**phuR (Heme/hemoglobin uptake outer membrane receptor PhuR), Pseudomonas aeruginosa**

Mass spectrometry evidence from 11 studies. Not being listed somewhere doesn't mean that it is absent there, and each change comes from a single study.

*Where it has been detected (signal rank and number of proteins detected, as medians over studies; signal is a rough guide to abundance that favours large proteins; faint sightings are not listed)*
cultured cells; no. 720 of 2200 (10 studies, middle half 290 to 1200)
pellicle biofilm; no. 710 of 1800 (1 study)
intracellular in epithelial cells (Pseudomonas aeruginosa with Homo sapiens); no. 1200 of 4200 (1 study)

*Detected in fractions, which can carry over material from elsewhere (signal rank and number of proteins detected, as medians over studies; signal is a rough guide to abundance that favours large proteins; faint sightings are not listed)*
cultured cells, membranes; no. 100 of 430 (1 study)

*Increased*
Pseudomonas aeruginosa clinical isolate LESB58 grown in cation-adjusted Mueller-Hinton broth; hydrogen peroxide (2 h) vs untreated 2 h control: 2.6-fold (n=4)
Pseudomonas aeruginosa clinical isolate LESB58 grown in cation-adjusted Mueller-Hinton broth; carbenicillin (4 h) vs untreated 4 h control: 7.5-fold (n=4)
Pseudomonas aeruginosa UCBPP-PA14 cells in MOPS minimal medium; nutrient-replete growth vs 48 h nitrogen starvation: 3.6-fold (n=4)